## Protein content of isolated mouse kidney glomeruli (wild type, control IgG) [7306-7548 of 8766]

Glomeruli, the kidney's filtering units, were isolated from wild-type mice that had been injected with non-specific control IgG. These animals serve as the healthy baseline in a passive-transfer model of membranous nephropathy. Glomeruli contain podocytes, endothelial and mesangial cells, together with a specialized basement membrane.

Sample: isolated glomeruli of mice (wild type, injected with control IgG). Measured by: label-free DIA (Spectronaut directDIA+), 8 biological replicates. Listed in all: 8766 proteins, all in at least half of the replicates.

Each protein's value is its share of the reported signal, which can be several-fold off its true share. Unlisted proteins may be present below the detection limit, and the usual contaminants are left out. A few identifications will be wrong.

Gse1 (Genetic suppressor element 1): 2.9 ppm; Prelid1 (PRELI domain-containing protein 1, mitochondrial): 2.9 ppm; Znf622 (Cytoplasmic 60S subunit biogenesis factor ZNF622): 2.9 ppm; Ddhd1 (Phospholipase DDHD1): 2.9 ppm; Zgrf1 (5'-3' DNA helicase ZGRF1): 2.8 ppm; Zdhhc8 (Palmitoyltransferase ZDHHC8): 2.8 ppm; Myrip (Rab effector MyRIP): 2.8 ppm; Yaf2 (YY1-associated factor 2): 2.8 ppm; Borcs6 (BLOC-1-related complex subunit 6): 2.8 ppm; Zmat5 (Zinc finger matrin-type protein 5): 2.8 ppm; Caap1 (Caspase activity and apoptosis inhibitor 1): 2.8 ppm; Znf318 (Zinc finger protein 318): 2.8 ppm; Ascc1 (Activating signal cointegrator 1 complex subunit 1): 2.8 ppm; Nbdy (Negative regulator of P-body association): 2.8 ppm; Vash1 (Tubulinyl-Tyr carboxypeptidase 1): 2.8 ppm; Lin54 (Protein lin-54 homolog): 2.8 ppm; Adat1 (tRNA-specific adenosine deaminase 1): 2.8 ppm; Ncoa2 (Nuclear receptor coactivator 2): 2.8 ppm; Ccl25 (C-C motif chemokine 25): 2.8 ppm; Fra10ac1 (Protein FRA10AC1 homolog): 2.8 ppm; Ap1g2 (AP-1 complex subunit gamma-like 2): 2.8 ppm; Cap2 (Adenylyl cyclase-associated protein 2): 2.8 ppm; Scyl3 (Protein-associating with the carboxyl-terminal domain of ezrin): 2.8 ppm; Chil3 (Chitinase-like protein 3): 2.8 ppm; Znf598 (E3 ubiquitin-protein ligase ZNF598): 2.8 ppm; Pex12 (Peroxisome assembly protein 12): 2.8 ppm; Ahi1 (Jouberin): 2.8 ppm; Nob1 (RNA-binding protein NOB1): 2.8 ppm.
Pfdn5 (Prefoldin subunit 5): 2.8 ppm; Col15a1 (Collagen alpha-1(XV) chain): 2.8 ppm; Csnk1g2 (Casein kinase I isoform gamma-2): 2.8 ppm; Togaram1 (TOG array regulator of axonemal microtubules protein 1): 2.8 ppm; Zbtb44 (Zinc finger and BTB domain-containing protein 44): 2.8 ppm; Tnxb (Tenascin XB): 2.8 ppm; Mindy4 (Probable ubiquitin carboxyl-terminal hydrolase MINDY-4): 2.8 ppm; Nat9 (Alpha/beta-tubulin-N-acetyltransferase 9): 2.8 ppm; Tubal3 (Tubulin alpha chain-like 3): 2.8 ppm; Ints15 (Integrator complex subunit 15): 2.8 ppm; Alkbh6 (Probable RNA/DNA demethylase ALKBH6): 2.8 ppm; Clstn1 (Calsyntenin-1): 2.8 ppm; Tmf1 (TATA element modulatory factor): 2.8 ppm; Axin1 (Axin-1): 2.8 ppm; Traf6 (TNF receptor-associated factor 6): 2.8 ppm; Pdgfd (Platelet-derived growth factor D): 2.8 ppm; Gp9 (Platelet glycoprotein IX): 2.8 ppm; Znf146 (Zinc finger protein OZF): 2.8 ppm; Sparcl1 (SPARC-like protein 1): 2.8 ppm; Pik3r6 (Phosphoinositide 3-kinase regulatory subunit 6): 2.8 ppm; Rnd3 (Rho-related GTP-binding protein RhoE): 2.8 ppm; Rnaseh2c (Ribonuclease H2 subunit C): 2.8 ppm; Syk (Tyrosine-protein kinase SYK): 2.8 ppm; Tdrkh (Tudor and KH domain-containing protein): 2.8 ppm; Morc2a (ATPase MORC2A): 2.8 ppm; Klf12 (Krueppel-like factor 12): 2.8 ppm; Tmbim1 (Protein lifeguard 3): 2.8 ppm; Nfx1 (Transcriptional repressor NF-X1): 2.8 ppm.
Gpc3 (Glypican-3): 2.8 ppm; Q8C5K5 (Uncharacterized protein CXorf38 homolog): 2.8 ppm; Slc22a22 (Solute carrier family 22 member 22): 2.8 ppm; Rtkn (Rhotekin): 2.8 ppm; Gprc5a (Retinoic acid-induced protein 3): 2.8 ppm; Saysd1 (SAYSvFN domain-containing protein 1): 2.8 ppm; Dpf1 (Zinc finger protein neuro-d4): 2.8 ppm; Osbpl11 (Oxysterol-binding protein-related protein 11): 2.8 ppm; Ankrd11 (Ankyrin repeat domain-containing protein 11): 2.8 ppm; Q3TQI7 (Splicing factor C9orf78 homolog): 2.8 ppm; Mmp24 (Matrix metalloproteinase-24): 2.7 ppm; Rif1 (Telomere-associated protein RIF1): 2.7 ppm; Rpusd2 (Pseudouridylate synthase RPUSD2): 2.7 ppm; Ppp2r3a (3222402P14Rik protein): 2.7 ppm; Nt5dc3 (5'-nucleotidase domain-containing protein 3): 2.7 ppm; Ighv5-6 (Immunoglobulin heavy variable 5-6): 2.7 ppm; Sav1 (Protein salvador homolog 1): 2.7 ppm; Mrpl39 (Large ribosomal subunit protein mL39): 2.7 ppm; Clasrp (CLK4-associating serine/arginine rich protein): 2.7 ppm; Rrp7a (Ribosomal RNA-processing protein 7 homolog A): 2.7 ppm; Smim12 (Small integral membrane protein 12): 2.7 ppm; Lsm2 (U6 snRNA-associated Sm-like protein LSm2): 2.7 ppm; Pbld2 (Phenazine biosynthesis-like domain-containing protein 2): 2.7 ppm; Cyp4a12b (Cytochrome P450 4A12B): 2.7 ppm; Sap30 (Histone deacetylase complex subunit SAP30): 2.7 ppm; Kdm2b (Lysine-specific demethylase 2B): 2.7 ppm; Glcci1 (Glucocorticoid-induced transcript 1 protein): 2.7 ppm; Fbxl4 (F-box/LRR-repeat protein 4): 2.7 ppm.
Prcc (Papillary Renal Cell carcinoma (Translocation-associated)): 2.7 ppm; Ears2 (Nondiscriminating glutamyl-tRNA synthetase EARS2, mitochondrial): 2.7 ppm; Tmem178a (Transmembrane protein 178A): 2.7 ppm; Aagab (Alpha- and gamma-adaptin-binding protein p34): 2.7 ppm; Mknk1 (MAP kinase-interacting serine/threonine-protein kinase 1): 2.7 ppm; Elane (Neutrophil elastase): 2.7 ppm; Mvd (Diphosphomevalonate decarboxylase): 2.7 ppm; Tcaf1 (TRPM8 channel-associated factor 1): 2.7 ppm; Ptpre (Receptor-type tyrosine-protein phosphatase epsilon): 2.7 ppm; Zfp871 (Zinc finger protein 871): 2.7 ppm; Kmt2d (Histone-lysine N-methyltransferase 2D): 2.7 ppm; Ift70b (Intraflagellar transport protein 70B): 2.7 ppm; Gdf10 (Growth/differentiation factor 10): 2.7 ppm; Cd1d2 (Antigen-presenting glycoprotein CD1d2): 2.7 ppm; Mtif2 (Translation initiation factor IF-2, mitochondrial): 2.7 ppm; Ipo11 (Importin-11): 2.7 ppm; B3GNT2 (N-acetyllactosaminide beta-1,3-N-acetylglucosaminyltransferase 2): 2.7 ppm; Lrp10 (Low-density lipoprotein receptor-related protein 10): 2.7 ppm; Epb41l4a (Band 4.1-like protein 4A): 2.7 ppm; Cep83 (Centrosomal protein of 83 kDa): 2.7 ppm; Micos10 (MICOS complex subunit Mic10): 2.7 ppm; Q8R3Y5 (Uncharacterized protein C19orf47 homolog): 2.7 ppm; Oma1 (Metalloendopeptidase OMA1, mitochondrial): 2.7 ppm; Phf21a (PHD finger protein 21A): 2.7 ppm; Vps54 (Vacuolar protein sorting-associated protein 54): 2.7 ppm; Sgms1 (Phosphatidylcholine:ceramide cholinephosphotransferase 1): 2.7 ppm; Gfod2 (Glucose-fructose oxidoreductase domain-containing protein 2): 2.7 ppm; H3-5/H3-3a (Histone H3.3C): 2.7 ppm.
Camk1d (Calcium/calmodulin-dependent protein kinase type 1D): 2.7 ppm; Dhx58 (ATP-dependent RNA helicase DHX58): 2.7 ppm; Sarg (Specifically androgen-regulated gene protein): 2.7 ppm; Fcgr2 (Low affinity immunoglobulin gamma Fc region receptor II): 2.7 ppm; Acap3 (Arf-GAP with coiled-coil, ANK repeat and PH domain-containing protein): 2.7 ppm; Egfl8 (Epidermal growth factor-like protein 8): 2.7 ppm; Inka1 (PAK4-inhibitor INKA1): 2.7 ppm; Samd4a (Protein Smaug homolog 1): 2.7 ppm; Tusc1 (Tumor suppressor candidate gene 1 protein homolog): 2.7 ppm; Vnn1 (Pantetheinase): 2.7 ppm; Myo7a (Unconventional myosin-VIIa): 2.7 ppm; Vezt (Vezatin): 2.7 ppm; Pi4kb (Phosphatidylinositol 4-kinase beta): 2.7 ppm; Il13ra1 (Interleukin-13 receptor subunit alpha-1): 2.7 ppm; Ccdc86 (Coiled-coil domain-containing protein 86): 2.6 ppm; Serpine1 (Plasminogen activator inhibitor 1): 2.6 ppm; H2-Q10 (H-2 class I histocompatibility antigen, Q10 alpha chain): 2.6 ppm; Polr3d (DNA-directed RNA polymerase III subunit RPC4): 2.6 ppm; Ces1e (Carboxylesterase 1E): 2.6 ppm; Brf1 (Transcription factor IIIB 90 kDa subunit): 2.6 ppm; Mrps18c (Small ribosomal subunit protein bS18m): 2.6 ppm; Tmem175 (Endosomal/lysosomal proton channel TMEM175): 2.6 ppm; Znf385b (Zinc finger protein 385B): 2.6 ppm; Ift52 (Intraflagellar transport protein 52 homolog): 2.6 ppm; Drosha (Ribonuclease 3): 2.6 ppm; Tsku (Tsukushi): 2.6 ppm; Pja1 (E3 ubiquitin-protein ligase Praja-1): 2.6 ppm; Sdc3 (Syndecan-3): 2.6 ppm.
Hes1 (Transcription factor HES-1): 2.6 ppm; Mettl2 (tRNA N(3)-cytidine methyltransferase METTL2): 2.6 ppm; Kng1 (Kininogen-1): 2.6 ppm; Gstm7 (Glutathione S-transferase Mu 7): 2.6 ppm; Pld4 (5'-3' exonuclease PLD4): 2.6 ppm; Nprl2 (GATOR1 complex protein NPRL2): 2.6 ppm; Tnrc6c (Trinucleotide repeat-containing gene 6C protein): 2.6 ppm; Fbln2 (Fibulin-2): 2.6 ppm; Noc4l (Nucleolar complex protein 4 homolog): 2.6 ppm; Ccnt1 (Cyclin-T1): 2.6 ppm; Alkbh8 (tRNA (carboxymethyluridine(34)-5-O)-methyltransferase ALKBH8): 2.6 ppm; Pomgnt1 (Protein O-linked-mannose beta-1,2-N-acetylglucosaminyltransferase 1): 2.6 ppm; Lpcat2 (Lysophosphatidylcholine acyltransferase 2): 2.6 ppm; Dennd1b (DENN domain-containing protein 1B): 2.6 ppm; Dkk2 (Dickkopf-related protein 2): 2.6 ppm; Pias2 (E3 SUMO-protein ligase PIAS2): 2.6 ppm; Gprasp1 (G-protein coupled receptor-associated sorting protein 1): 2.6 ppm; Tpbg (Trophoblast glycoprotein): 2.6 ppm; Pnpla7 (Patatin-like phospholipase domain-containing protein 7): 2.6 ppm; Dynlt1 (Dynein light chain Tctex-type 1): 2.6 ppm; Cdk5rap2 (CDK5 regulatory subunit-associated protein 2): 2.6 ppm; Ift80 (Intraflagellar transport protein 80 homolog): 2.6 ppm; Rxylt1 (Ribitol-5-phosphate xylosyltransferase 1): 2.6 ppm; Fem1b (Protein fem-1 homolog B): 2.6 ppm; Cables1 (CDK5 and ABL1 enzyme substrate 1): 2.6 ppm; Ift172 (Intraflagellar transport protein 172 homolog): 2.6 ppm; Gja3 (Gap junction alpha-3 protein): 2.6 ppm; Bmp6 (Bone morphogenetic protein 6): 2.6 ppm.
Pcsk6 (Proprotein convertase subtilisin/kexin type 6): 2.6 ppm; Cntf (Ciliary neurotrophic factor): 2.6 ppm; Iglc2 (Ig lambda-2 chain C region): 2.6 ppm; Polg (DNA polymerase subunit gamma-1): 2.6 ppm; Cdk16 (Cyclin-dependent kinase 16): 2.6 ppm; Ptprs (Receptor-type tyrosine-protein phosphatase S): 2.6 ppm; Fbxo7 (F-box only protein 7): 2.6 ppm; Ankrd10 (Ankyrin repeat domain-containing protein 10): 2.6 ppm; Bcl2 (Apoptosis regulator Bcl-2): 2.6 ppm; Arhgap42 (Rho GTPase-activating protein 42): 2.6 ppm; Rab11fip2 (Rab11 family-interacting protein 2): 2.6 ppm; Rmnd5a (E3 ubiquitin-protein ligase RMND5A): 2.6 ppm; Alkbh7 (Alpha-ketoglutarate-dependent dioxygenase alkB homolog 7, mitochondrial): 2.6 ppm; Acan (Aggrecan core protein): 2.6 ppm; Gtf2h3 (General transcription factor IIH subunit 3): 2.6 ppm; Katnip (Katanin-interacting protein): 2.5 ppm; Sdhaf2 (Succinate dehydrogenase assembly factor 2, mitochondrial): 2.5 ppm; Dcaf10 (DDB1- and CUL4-associated factor 10): 2.5 ppm; Sox18 (Transcription factor SOX-18): 2.5 ppm; Polr3b (DNA-directed RNA polymerase III subunit RPC2): 2.5 ppm; Dis3l (DIS3-like exonuclease 1): 2.5 ppm; Ppp1r3d (Protein phosphatase 1 regulatory subunit): 2.5 ppm; Casp12 (Caspase-12): 2.5 ppm; Dync2h1 (Cytoplasmic dynein 2 heavy chain 1): 2.5 ppm; Eif2ak4 (eIF-2-alpha kinase GCN2): 2.5 ppm; Gkap1 (G kinase-anchoring protein 1): 2.5 ppm; Dop1a (Protein DOP1A): 2.5 ppm; Relb (Transcription factor RelB): 2.5 ppm.
Adcy5 (Adenylate cyclase type 5): 2.5 ppm; Chchd1 (Small ribosomal subunit protein mS37): 2.5 ppm; Zfp62 (Zinc finger protein 62): 2.5 ppm; Ifrd2 (Interferon-related developmental regulator 2): 2.5 ppm; Ciao3 (Cytosolic iron-sulfur assembly component 3): 2.5 ppm; Serpina1d (Alpha-1-antitrypsin 1-4): 2.5 ppm; Parp2 (Poly [ADP-ribose] polymerase 2): 2.5 ppm; Trmt61a (tRNA (adenine(58)-N(1))-methyltransferase catalytic subunit TRMT61A): 2.5 ppm; Tenm3 (Teneurin-3): 2.5 ppm; Prr12 (Proline-rich protein 12): 2.5 ppm; Nsun6 (tRNA (cytosine(72)-C(5))-methyltransferase NSUN6): 2.5 ppm; Arnt2 (Aryl hydrocarbon receptor nuclear translocator 2): 2.5 ppm; Exd2 (Exonuclease 3'-5' domain-containing protein 2): 2.5 ppm; Ufsp1 (Ufm1-specific protease 1): 2.5 ppm; Asb15 (Ankyrin repeat and SOCS box protein 15): 2.5 ppm; Zbtb33 (Transcriptional regulator Kaiso): 2.5 ppm; Slc51b (Organic solute transporter subunit beta): 2.5 ppm; Ncapd3 (Condensin-2 complex subunit D3): 2.5 ppm; Znf532 (Zinc finger protein 532): 2.5 ppm; Usp16 (Ubiquitin carboxyl-terminal hydrolase 16): 2.5 ppm; Dcp2 (m7GpppN-mRNA hydrolase): 2.5 ppm; Rnf130 (E3 ubiquitin-protein ligase RNF130): 2.5 ppm; Gid4 (Glucose-induced degradation protein 4 homolog): 2.5 ppm; Pdzd2 (PDZ domain containing 2): 2.5 ppm; Card10 (Caspase recruitment domain-containing protein 10): 2.5 ppm; Arhgap21 (Rho GTPase-activating protein 21): 2.5 ppm; Rtn1 (Reticulon-1): 2.5 ppm; Ift140 (Intraflagellar transport protein 140 homolog): 2.5 ppm.
Dph3 (Diphthamide biosynthesis protein 3): 2.5 ppm; Kctd6 (BTB/POZ domain-containing protein KCTD6): 2.5 ppm; Jph2 (Junctophilin-2): 2.5 ppm; Idnk (Probable gluconokinase): 2.5 ppm; Ccsap (Centriole, cilia and spindle-associated protein): 2.5 ppm; Tfpi (Tissue factor pathway inhibitor): 2.5 ppm; Haus1 (HAUS augmin-like complex subunit 1): 2.5 ppm; Znf462 (Zinc finger protein 462): 2.5 ppm; Odf2 (Outer dense fiber protein 2): 2.5 ppm; Aldh3b3 (Aldehyde dehydrogenase family 3 member B3): 2.5 ppm; Smn1 (Survival motor neuron protein): 2.5 ppm; Rpp38 (Ribonuclease P protein subunit p38): 2.5 ppm; Kctd21 (BTB/POZ domain-containing protein KCTD21): 2.5 ppm; Slc2a4 (Solute carrier family 2, facilitated glucose transporter member 4): 2.5 ppm; Atad2 (ATPase family AAA domain-containing protein 2): 2.5 ppm; Irak3 (Interleukin-1 receptor-associated kinase 3): 2.5 ppm; Xaf1 (XIAP-associated factor 1): 2.5 ppm; Cdk12 (Cyclin-dependent kinase 12): 2.5 ppm; Cep350 (Centrosome-associated protein 350): 2.4 ppm.